**Os04g0452000 (Probable protein phosphatase 2C 41) in Oryza sativa [Q7XQU7]**

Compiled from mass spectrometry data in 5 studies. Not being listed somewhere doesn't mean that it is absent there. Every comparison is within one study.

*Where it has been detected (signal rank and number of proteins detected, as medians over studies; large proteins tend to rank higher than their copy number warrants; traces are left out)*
- leaf (Oryza sativa with Magnaporthe oryzae) | rank 660 of 2300 (1 study)
- leaf | rank 2100 of 5200 (4 studies, 420 to 3600)
- shoot | rank 2100 of 4300 (1 study)
- shoot (Oryza sativa with Rhizoctonia solani) | rank 2200 of 4300 (1 study)
- seed | rank 3000 of 6000 (1 study)

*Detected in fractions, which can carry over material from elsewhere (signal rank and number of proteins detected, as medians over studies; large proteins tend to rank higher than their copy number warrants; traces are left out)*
- shoot, extracellular vesicles | rank 510 of 3900 (1 study)
- shoot, extracellular vesicles (Oryza sativa with Rhizoctonia solani) | rank 540 of 3300 (1 study)